## PPS1, Dual specificity protein phosphatase PPS1, Saccharomyces cerevisiae

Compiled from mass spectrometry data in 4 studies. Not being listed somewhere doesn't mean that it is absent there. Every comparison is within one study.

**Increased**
* tunicamycin (4 h) vs untreated [wild-type Saccharomyces cerevisiae cells grown in SCD medium]: quantified only in WT tunicamycin 4 h (n=4)

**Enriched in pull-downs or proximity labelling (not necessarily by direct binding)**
* His-Hsc82 pull-down vs untagged strain pull-down [cobalt-affinity pull-downs from UV-irradiated Saccharomyces cerevisiae W303 cells]: quantified only in His-Hsc82 WT (n=3)

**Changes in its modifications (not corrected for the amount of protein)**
* S173 phosphorylation (P38148): rapamycin for 1 h vs untreated, in npr1 deletion cells [Saccharomyces cerevisiae cells grown in synthetic dextrose complete medium]: 2.8× lower (n=3)
* T642 phosphorylation (P38148): nitrogen starvation vs exponential growth, wild type [Saccharomyces cerevisiae wild-type cells grown in synthetic dextrose complete medium]: 2.2× lower (n=6)
* T664 phosphorylation (P38148): nitrogen starvation vs exponential growth, wild type [Saccharomyces cerevisiae wild-type cells grown in synthetic dextrose complete medium]: 2.6× lower (n=6)